Mus musculus Immunoglobulin heavy variable V14-3 (Ighv14-3)

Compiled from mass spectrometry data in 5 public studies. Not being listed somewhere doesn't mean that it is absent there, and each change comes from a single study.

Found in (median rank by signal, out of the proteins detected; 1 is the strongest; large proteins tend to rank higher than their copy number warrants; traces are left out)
bronchoalveolar lavage fluid — rank 98 of 180 (1 study)
blood plasma — rank 420 of 880 (2 studies, 210 to 640)
kidney glomerulus — rank 3400 of 8800 (1 study)
thoracic aorta — rank 5300 of 7900 (1 study)